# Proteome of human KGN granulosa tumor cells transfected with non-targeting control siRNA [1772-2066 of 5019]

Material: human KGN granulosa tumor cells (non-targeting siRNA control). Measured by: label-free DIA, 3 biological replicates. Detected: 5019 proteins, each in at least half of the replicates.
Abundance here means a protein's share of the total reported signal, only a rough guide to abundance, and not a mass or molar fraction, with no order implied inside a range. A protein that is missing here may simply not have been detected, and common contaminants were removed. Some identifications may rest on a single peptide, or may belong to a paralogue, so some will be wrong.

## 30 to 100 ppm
AP2-associated protein kinase 1 (AAK1) [Q2M2I8]
ATP-binding cassette sub-family D member 3 (ABCD3) [P28288]
Lysophosphatidylserine lipase ABHD12 (ABHD12) [Q8N2K0]
Actin-binding LIM protein 1 (ABLIM1) [O14639]
Active breakpoint cluster region-related protein (ABR) [Q12979]
Acetyl-CoA carboxylase 1 (ACACA) [Q13085]
Acyl-coenzyme A thioesterase 1 (ACOT1) [Q86TX2]
Fatty acid CoA ligase Acsl3 (ACSL3) [O95573]
Actin-related protein 10 (ACTR10) [Q9NZ32]
Beta-centractin (ACTR1B) [P42025]
Adipose-secreted signaling protein (ADISSP) [Q9GZN8]
Arf-GAP domain and FG repeat-containing protein 1 (AGFG1) [P52594]
Axin interactor, dorsalization-associated protein (AIDA) [Q96BJ3]
A-kinase anchor protein 12 (AKAP12) [Q02952]
Aldehyde dehydrogenase X, mitochondrial (ALDH1B1) [P30837]
Aldehyde dehydrogenase, mitochondrial (ALDH2) [P05091]
Delta-1-pyrroline-5-carboxylate dehydrogenase, mitochondrial (ALDH4A1) [P30038]
Ankyrin-2 (ANK2) [Q01484]
AP-1 complex subunit gamma-1 (AP1G1) [O43747]
AP-1 complex subunit sigma-1A (AP1S1) [P61966]
AP-1 complex subunit sigma-2 (AP1S2) [P56377]
AP-3 complex subunit mu-1 (AP3M1) [Q9Y2T2]
MICOS complex subunit MIC26 (APOO) [Q9BUR5]
Rho GTPase-activating protein 17 (ARHGAP17) [Q68EM7]
Actin-related protein 2/3 complex subunit 5-like protein (ARPC5L) [Q9BPX5]
Ubiquitin-like-conjugating enzyme ATG3 (ATG3) [Q9NT62]
V-type proton ATPase subunit C 1 (ATP6V1C1) [P21283]
V-type proton ATPase subunit F (ATP6V1F) [Q16864]
Ataxin-2 (ATXN2) [Q99700]
Ataxin-2-like protein (ATXN2L) [Q8WWM7]
Beta-1,3-glucosyltransferase (B3GLCT) [Q6Y288]
B-cell receptor-associated protein 29 (BCAP29) [Q9UHQ4]
Ribosome biogenesis protein BOP1 (BOP1) [Q14137]
BRO1 domain-containing protein BROX (BROX) [Q5VW32]
eIF5-mimic protein 1 (BZW2) [Q9Y6E2]
Caspase-8 (CASP8) [Q14790]
Coiled-coil domain-containing protein 124 (CCDC124) [Q96CT7]
PAT complex subunit CCDC47 (CCDC47) [Q96A33]
Copper chaperone for superoxide dismutase (CCS) [O14618]
CD70 antigen (CD70) [P32970]
Cell division cycle 5-like protein (CDC5L) [Q99459]
Phosphatidate cytidylyltransferase 2 (CDS2) [O95674]
Charged multivesicular body protein 1b (CHMP1B) [Q7LBR1]
Charged multivesicular body protein 3 (CHMP3) [Q9Y3E7]
Charged multivesicular body protein 5 (CHMP5) [Q9NZZ3]
CDGSH iron-sulfur domain-containing protein 1 (CISD1) [Q9NZ45]
Cytochrome c oxidase assembly factor 3 homolog, mitochondrial (COA3) [Q9Y2R0]
Conserved oligomeric Golgi complex subunit 8 (COG8) [Q96MW5]
Collagen alpha-1(XII) chain (COL12A1) [Q99715]
COMM domain-containing protein 8 (COMMD8) [Q9NX08]
COMM domain-containing protein 9 (COMMD9) [Q9P000]
Coatomer subunit gamma-2 (COPG2) [Q9UBF2]
Coronin-7 (CORO7) [P57737]
Carboxypeptidase Q (CPQ) [Q9Y646]
Cleavage and polyadenylation specificity factor subunit 6 (CPSF6) [Q16630]
Carnitine O-palmitoyltransferase 2, mitochondrial (CPT2) [P23786]
CTTNBP2 N-terminal-like protein (CTTNBP2NL) [Q9P2B4]
Cullin-2 (CUL2) [Q13617]
Cullin-4A (CUL4A) [Q13619]
Dynactin subunit 4 (DCTN4) [Q9UJW0]
Dynactin subunit 6 (DCTN6) [O00399]
Sphingolipid delta(4)-desaturase DES1 (DEGS1) [O15121]
Deoxyribose-phosphate aldolase (DERA) [Q9Y315]
Protein diaphanous homolog 1 (DIAPH1) [O60610]
H/ACA ribonucleoprotein complex subunit DKC1 (DKC1) [O60832]
Disks large homolog 1 (DLG1) [Q12959]
Distal membrane-arm assembly complex protein 1 (DMAC1) [Q96GE9]
DnaJ homolog subfamily B member 1 (DNAJB1) [P25685]
DnaJ homolog subfamily C member 7 (DNAJC7) [Q99615]
Dolichol-phosphate mannosyltransferase subunit 1 (DPM1) [O60762]
Dipeptidyl peptidase 9 (DPP9) [Q86TI2]
Protein Dr1 (DR1) [Q01658]
Dr1-associated corepressor (DRAP1) [Q14919]
Developmentally-regulated GTP-binding protein 1 (DRG1) [Q9Y295]
Developmentally-regulated GTP-binding protein 2 (DRG2) [P55039]
Dystonin (DST) [Q03001]
D-aminoacyl-tRNA deacylase 1 (DTD1) [Q8TEA8]
E3 ubiquitin-protein ligase DTX3L (DTX3L) [Q8TDB6]
Dynein light chain Tctex-type 1 (DYNLT1) [P63172]
Dysferlin (DYSF) [O75923]
Proteasome adapter and scaffold protein ECM29 (ECPAS) [Q5VYK3]
Selenocysteine-specific elongation factor (EEFSEC) [P57772]
ER membrane protein complex subunit 2 (EMC2) [Q15006]
Exocyst complex component 4 (EXOC4) [Q96A65]
Oxaloacetate tautomerase FAHD2A, mitochondrial (FAHD2A) [Q96GK7]
Protein FAM98A (FAM98A) [Q8NCA5]
Protein FAM98B (FAM98B) [Q52LJ0]
Tumor necrosis factor receptor superfamily member 6 (FAS) [P25445]
Follistatin-related protein 1 (FSTL1) [Q12841]
Far upstream element-binding protein 3 (FUBP3) [Q96I24]
FYVE and coiled-coil domain-containing protein 1 (FYCO1) [Q9BQS8]
H/ACA ribonucleoprotein complex subunit 1 (GAR1) [Q9NY12]
ADP-ribosylation factor-binding protein GGA3 (GGA3) [Q9NZ52]
Ganglioside GM2 activator (GM2A) [P17900]
Golgin subfamily A member 3 (GOLGA3) [Q08378]
Golgi SNAP receptor complex member 2 (GOSR2) [O14653]
Growth factor receptor-bound protein 2 (GRB2) [P62993]
G-rich sequence factor 1 (GRSF1) [Q12849]
GTP-binding protein 1 (GTPBP1) [O00178]
Guanylate kinase (GUK1) [Q16774]
Histone H1.2 (H1-2) [P16403]
HBS1-like protein (HBS1L) [Q9Y450]
Haloacid dehalogenase-like hydrolase domain-containing protein 2 (HDHD2) [Q9H0R4]
Protein Hikeshi (HIKESHI) [Q53FT3]
Putative HLA class I histocompatibility antigen, alpha chain H (HLA-H) [P01893]
High mobility group protein B3 (HMGB3) [O15347]
Hydroxysteroid dehydrogenase-like protein 2 (HSDL2) [Q6YN16]
Heat shock 70 kDa protein 12A (HSPA12A) [O43301]
Basement membrane-specific heparan sulfate proteoglycan core protein (HSPG2) [P98160]
Insulin-degrading enzyme (IDE) [P14735]
Importin-4 (IPO4) [Q8TEX9]
Importin-9 (IPO9) [Q96P70]
Immunity-related GTPase family Q protein (IRGQ) [Q8WZA9]
Integrin alpha-6 (ITGA6) [P23229]
Integrin beta-5 (ITGB5) [P18084]
Intersectin-1 (ITSN1) [Q15811]
Protein jagunal homolog 1 (JAGN1) [Q8N5M9]
Uncharacterized protein KIAA1671 (KIAA1671) [Q9BY89]
Serine beta-lactamase-like protein LACTB, mitochondrial (LACTB) [P83111]
Laminin subunit beta-1 (LAMB1) [P07942]
LEM domain-containing protein 2 (LEMD2) [Q8NC56]
Leucine-rich repeat-containing protein 40 (LRRC40) [Q9H9A6]
Leucine-rich repeat flightless-interacting protein 2 (LRRFIP2) [Q9Y608]
U6 snRNA-associated Sm-like protein LSm2 (LSM2) [Q9Y333]
Luc7-like protein 3 (LUC7L3) [O95232]
Microtubule-actin cross-linking factor 1, isoforms 1/2/3/4/5 (MACF1) [Q9UPN3]
Melanoma-associated antigen D2 (MAGED2) [Q9UNF1]
Alpha-mannosidase 2 (MAN2A1) [Q16706]
Lysosomal alpha-mannosidase (MAN2B1) [O00754]
Microtubule-associated protein 1 light chain 3 alpha (MAP1LC3A) [Q9H492]
Microtubule-associated protein 1S (MAP1S) [Q66K74]
MAP7 domain-containing protein 1 (MAP7D1) [Q3KQU3]
DNA replication licensing factor MCM3 (MCM3) [P25205]
DNA replication licensing factor MCM5 (MCM5) [P33992]
MTOR-associated protein MEAK7 (MEAK7) [Q6P9B6]
Transport and Golgi organization protein 1 homolog (MIA3) [Q5JRA6]
Protein MIX23 (MIX23) [Q4VC31]
MMS19 nucleotide excision repair protein homolog (MMS19) [Q96T76]
Mannose-6-phosphate isomerase (MPI) [P34949]
3-mercaptopyruvate sulfurtransferase (MPST) [P25325]
Myelin protein zero-like protein 1 (MPZL1) [O95297]
Large ribosomal subunit protein mL37 (MRPL37) [Q9BZE1]
Small ribosomal subunit protein bS21m (MRPS21) [P82921]
Small ribosomal subunit protein mS22 (MRPS22) [P82650]
Phosphatidylinositol-3,5-bisphosphate 3-phosphatase MTMR6 (MTMR6) [Q9Y217]
Multivesicular body subunit 12A (MVB12A) [Q96EY5]
Mevalonate kinase (MVK) [Q03426]
Interferon-induced GTP-binding protein Mx2 (MX2) [P20592]
Myeloid differentiation primary response protein MyD88 (MYD88) [Q99836]
Myelin expression factor 2 (MYEF2) [Q9P2K5]
Myosin light chain kinase, smooth muscle (MYLK) [Q15746]
Unconventional myosin-XVIIIa (MYO18A) [Q92614]
NAD kinase 2, mitochondrial (NADK2) [Q4G0N4]
Nuclear autoantigenic sperm protein (NASP) [P49321]
Neural cell adhesion molecule 1 (NCAM1) [P13591]
Protein NDRG3 (NDRG3) [Q9UGV2]
NADH dehydrogenase [ubiquinone] 1 alpha subcomplex subunit 10, mitochondrial (NDUFA10) [O95299]
NADH dehydrogenase [ubiquinone] 1 alpha subcomplex subunit 7 (NDUFA7) [O95182]
NADH dehydrogenase [ubiquinone] iron-sulfur protein 7, mitochondrial (NDUFS7) [O75251]
NADH dehydrogenase [ubiquinone] flavoprotein 1, mitochondrial (NDUFV1) [P49821]
Adaptin ear-binding coat-associated protein 2 (NECAP2) [Q9NVZ3]
Nuclear factor NF-kappa-B p105 subunit (NFKB1) [P19838]
Neurolysin, mitochondrial (NLN) [Q9BYT8]
N-myc-interactor (NMI) [Q13287]
Nuclear protein localization protein 4 homolog (NPLOC4) [Q8TAT6]
5'(3')-deoxyribonucleotidase, cytosolic type (NT5C) [Q8TCD5]
Cytosolic Fe-S cluster assembly factor NUBP1 (NUBP1) [P53384]
NudC domain-containing protein 2 (NUDCD2) [Q8WVJ2]
Nuclear pore complex protein Nup107 (NUP107) [P57740]
Nucleoporin Nup43 (NUP43) [Q8NFH3]
Nucleoporin p54 (NUP54) [Q7Z3B4]
Nuclear pore glycoprotein p62 (NUP62) [P37198]
OCIA domain-containing protein 2 (OCIAD2) [Q56VL3]
Dynamin-like GTPase OPA1, mitochondrial (OPA1) [O60313]
Oxysterol-binding protein-related protein 3 (OSBPL3) [Q9H4L5]
Protein mono-ADP-ribosyltransferase PARP10 (PARP10) [Q53GL7]
PRKC apoptosis WT1 regulator protein (PAWR) [Q96IZ0]
Choline-phosphate cytidylyltransferase A (PCYT1A) [P49585]
Ethanolamine-phosphate cytidylyltransferase (PCYT2) [Q99447]
Protein disulfide-isomerase A5 (PDIA5) [Q14554]
Pyridoxal-dependent decarboxylase domain-containing protein 1 (PDXDC1) [Q6P996]
Pyridoxal kinase (PDXK) [O00764]
Phosphoribosylformylglycinamidine synthase (PFAS) [O15067]
ATP-dependent 6-phosphofructokinase, muscle type (PFKM) [P08237]
Serine/threonine-protein phosphatase PGAM5, mitochondrial (PGAM5) [Q96HS1]
Phosphoglucomutase-like protein 5 (PGM5) [Q15124]
Pyridoxal phosphate homeostasis protein (PLPBP) [O94903]
Mitochondrial-processing peptidase subunit beta (PMPCB) [O75439]
GDP-fucose protein O-fucosyltransferase 2 (POFUT2) [Q9Y2G5]
Polymerase delta-interacting protein 2 (POLDIP2) [Q9Y2S7]
DNA-directed RNA polymerase II subunit RPB3 (POLR2C) [P19387]
NADPH--cytochrome P450 reductase (POR) [P16435]
Phosphopantothenate--cysteine ligase (PPCS) [Q9HAB8]
Liprin-alpha-1 (PPFIA1) [Q13136]
Peptidyl-prolyl cis-trans isomerase-like 1 (PPIL1) [Q9Y3C6]
Protein phosphatase 1F (PPM1F) [P49593]
Serine/threonine-protein phosphatase 2A 56 kDa regulatory subunit delta isoform (PPP2R5D) [Q14738]
Lysosomal Pro-X carboxypeptidase (PRCP) [P42785]
Guanine nucleotide-exchange factor SEC12 (PREB) [Q9HCU5]
Protein kinase C alpha type (PRKCA) [P17252]
Interferon-inducible double-stranded RNA-dependent protein kinase activator A (PRKRA) [O75569]
Ribose-phosphate pyrophosphokinase 1 (PRPS1) [P60891]
Phosphoribosyl pyrophosphate synthase-associated protein 1 (PRPSAP1) [Q14558]
Protein PRRC2C (PRRC2C) [Q9Y520]
Protein prune homolog 2 (PRUNE2) [Q8WUY3]
Prostaglandin E synthase 2 (PTGES2) [Q9H7Z7]
Pyrroline-5-carboxylate reductase 3 (PYCR3) [Q53H96]
Partner of Y14 and mago (PYM1) [Q9BRP8]
Dihydropteridine reductase (QDPR) [P09417]
Ras-related protein Rab-13 (RAB13) [P51153]
Rab3 GTPase-activating protein catalytic subunit (RAB3GAP1) [Q15042]
Rab3 GTPase-activating protein non-catalytic subunit (RAB3GAP2) [Q9H2M9]
Ras-related protein Rap-1A (RAP1A) [P62834]
Ras-related protein Rap-2b (RAP2B) [P61225]
Ras GTPase-activating protein 1 (RASA1) [P20936]
RNA-binding protein 14 (RBM14) [Q96PK6]
Reticulophagy regulator 3 (RETREG3) [Q86VR2]
Antiviral innate immune response receptor RIG-I (RIGI) [O95786]
E3 ubiquitin-protein ligase RNF181 (RNF181) [Q9P0P0]
E3 ubiquitin-protein ligase RNF213 (RNF213) [Q63HN8]
RNA-binding protein with serine-rich domain 1 (RNPS1) [Q15287]
Protein XRP2 (RP2) [O75695]
Large ribosomal subunit protein eL43 (RPL37A) [P61513]
Retinoid-inducible serine carboxypeptidase (SCPEP1) [Q9HB40]
Stromal cell-derived factor 2 (SDF2) [Q99470]
SEC23-interacting protein (SEC23IP) [Q9Y6Y8]
Translocation protein SEC62 (SEC62) [Q99442]
Selenide, water dikinase 1 (SEPHS1) [P49903]
Small EDRK-rich factor 2 (SERF2) [P84101]
Serpin B8 (SERPINB8) [P50452]
Splicing factor 3B subunit 4 (SF3B4) [Q15427]
SH3 and PX domain-containing protein 2B (SH3PXD2B) [A1X283]
Sharpin (SHARPIN) [Q9H0F6]
SID1 transmembrane family member 2 (SIDT2) [Q8NBJ9]
Superkiller complex protein 3 (SKIC3) [Q6PGP7]
Solute carrier family 12 member 2 (SLC12A2) [P55011]
Electrogenic aspartate/glutamate antiporter SLC25A12, mitochondrial (SLC25A12) [O75746]
Adenosine 3'-phospho 5'-phosphosulfate transporter 1 (SLC35B2) [Q8TB61]
Metal cation symporter ZIP14 (SLC39A14) [Q15043]
Zinc transporter SLC39A7 (SLC39A7) [Q92504]
SWI/SNF complex subunit SMARCC2 (SMARCC2) [Q8TAQ2]
Small nuclear ribonucleoprotein-associated proteins B and B' (SNRPB) [P14678]
Beta-1-syntrophin (SNTB1) [Q13884]
Sorting nexin-17 (SNX17) [Q15036]
Sorting nexin-9 (SNX9) [Q9Y5X1]
Protein SON (SON) [P18583]
Spermatogenesis-associated serine-rich protein 2 (SPATS2) [Q86XZ4]
Sulfide:quinone oxidoreductase, mitochondrial (SQOR) [Q9Y6N5]
Signal recognition particle 19 kDa protein (SRP19) [P09132]
Signal recognition particle subunit SRP72 (SRP72) [O76094]
Signal recognition particle receptor subunit alpha (SRPRA) [P08240]
Serine/arginine repetitive matrix protein 1 (SRRM1) [Q8IYB3]
Serine/arginine-rich splicing factor 5 (SRSF5) [Q13243]
Serine/arginine-rich splicing factor 6 (SRSF6) [Q13247]
Signal transducer and activator of transcription 3 (STAT3) [P40763]
Signal transducer and activator of transcription 6 (STAT6) [P42226]
Striatin-3 (STRN3) [Q13033]
Syntaxin-4 (STX4) [Q12846]
Syntaxin-5 (STX5) [Q13190]
Syntaxin-binding protein 1 (STXBP1) [P61764]
Switch-associated protein 70 (SWAP70) [Q9UH65]
Synapse-associated protein 1 (SYAP1) [Q96A49]
Syncoilin (SYNC) [Q9H7C4]
Tubulin-specific chaperone E (TBCE) [Q15813]
Transcription elongation factor A protein 1 (TCEA1) [P23193]
Mitochondrial import inner membrane translocase subunit TIM50 (TIMM50) [Q3ZCQ8]
Transmembrane 9 superfamily member 3 (TM9SF3) [Q9HD45]
Transmembrane 9 superfamily member 4 (TM9SF4) [Q92544]
Calcium load-activated calcium channel (TMCO1) [Q9UM00]
Putative divalent cation/proton antiporter TMEM165 (TMEM165) [Q9HC07]
Protein kish-A (TMEM167A) [Q8TBQ9]
Transmembrane protein 181 (TMEM181) [Q9P2C4]
Mitochondrial import receptor subunit TOM34 (TOMM34) [Q15785]
Mitochondrial import receptor subunit TOM40 homolog (TOMM40) [O96008]
DNA topoisomerase 1 (TOP1) [P11387]
DNA topoisomerase 2-beta (TOP2B) [Q02880]
TP53-binding protein 1 (TP53BP1) [Q12888]
Translocating chain-associated membrane protein 1 (TRAM1) [Q15629]
Translocating chain-associated membrane protein 2 (TRAM2) [Q15035]
Heat shock protein 75 kDa, mitochondrial (TRAP1) [Q12931]
Thiosulfate sulfurtransferase (TST) [Q16762]
Tetratricopeptide repeat protein 1 (TTC1) [Q99614]
Thioredoxin reductase 2, mitochondrial (TXNRD2) [Q9NNW7]
Ubiquilin-2 (UBQLN2) [Q9UHD9]
Ubiquitin recognition factor in ER-associated degradation protein 1 (UFD1) [Q92890]
Ubiquitin carboxyl-terminal hydrolase 7 (USP7) [Q93009]
Vesicle-associated membrane protein 5 (VAMP5) [O95183]
Vacuole membrane protein 1 (VMP1) [Q96GC9]
Intermembrane lipid transfer protein VPS13C (VPS13C) [Q709C8]
Vacuolar protein sorting-associated protein 26B (VPS26B) [Q4G0F5]
Vacuolar protein sorting-associated protein 28 homolog (VPS28) [Q9UK41]
WD repeat-containing protein 43 (WDR43) [Q15061]
5'-3' exoribonuclease 2 (XRN2) [Q9H0D6]
Protein YIF1A (YIF1A) [O95070]
Protein YIF1B (YIF1B) [Q5BJH7]